Os02g0793100 (Os02g0793100 protein), Oryza sativa [Q6K685]

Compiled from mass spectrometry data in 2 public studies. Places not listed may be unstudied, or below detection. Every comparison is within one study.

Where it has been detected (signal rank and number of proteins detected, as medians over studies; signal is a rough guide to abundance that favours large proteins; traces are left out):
• shoot [no. 2400 of 4300 (1 study)]
• shoot (Oryza sativa with Rhizoctonia solani) [no. 2500 of 4300 (1 study)]

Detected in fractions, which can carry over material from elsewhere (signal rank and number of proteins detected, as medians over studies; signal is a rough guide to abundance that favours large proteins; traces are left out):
• shoot, extracellular vesicles (Oryza sativa with Rhizoctonia solani) [no. 650 of 3300 (1 study)]
• shoot, extracellular vesicles [no. 800 of 3900 (1 study)]

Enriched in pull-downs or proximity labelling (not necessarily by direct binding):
• pull-down from GPX1-overexpressing line vs wild type — pull-downs from native extracts of 2-week-old rice seedlings — 3.4-fold (n=3)